Drosophila melanogaster Spn42Dd Serine protease inhibitor 42Dd

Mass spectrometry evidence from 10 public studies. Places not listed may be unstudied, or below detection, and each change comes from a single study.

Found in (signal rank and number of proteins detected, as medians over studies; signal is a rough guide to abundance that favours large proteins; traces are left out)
  female reproductive tract; #370 of 1700 (1 study)
  male accessory gland; #510 of 1500 (1 study)
  whole body; #1200 of 3100 (3 studies, 1000 to 1400)
  head; #1600 of 4600 (4 studies, 660 to 2000)
  testis; #4000 of 5700 (1 study)

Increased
  P. entomophila infection (16 h) vs uninfected — dissected guts of adult female Drosophila melanogaster — 1.9-fold (n=5)
  POLγ exonuclease-deficient mtDNA mutator vs tamas wild-type control — whole third instar Drosophila melanogaster larvae — 2.7-fold (n=4)

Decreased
  mating with iab-6cocu males vs mating with wild-type males — reproductive tract of adult mated female Drosophila melanogaster with ovaries removed — 3.9-fold (n=5)
  heterozygous atg2 mutation vs mtDNA mutator alone — whole third instar Drosophila melanogaster larvae — 2.3-fold (n=4)
  heterozygous dilp1 mutation vs mtDNA mutator alone — whole third instar Drosophila melanogaster larvae — 2.5-fold (n=4)
  heterozygous tim14 mutation vs mtDNA mutator alone — whole third instar Drosophila melanogaster larvae — 2.2-fold (n=4)